SMOC1 (SPARC related modular calcium binding 1) in Sus scrofa

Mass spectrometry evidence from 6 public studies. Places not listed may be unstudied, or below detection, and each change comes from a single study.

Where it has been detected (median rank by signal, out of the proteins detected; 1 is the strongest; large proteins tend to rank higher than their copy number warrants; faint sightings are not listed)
• cerebrospinal fluid; rank 430 of 740 (1 study)
• blood plasma; rank 580 of 1000 (1 study)
• artery; rank 1300 of 2100 (1 study)
• liver; rank 2900 of 5600 (1 study)
• pancreas; rank 3100 of 6000 (1 study)
• right atrium; rank 3600 of 5200 (1 study)

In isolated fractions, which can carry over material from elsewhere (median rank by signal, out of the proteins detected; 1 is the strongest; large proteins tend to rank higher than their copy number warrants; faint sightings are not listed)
• artery, decellularized extracellular matrix; rank 350 of 2400 (1 study)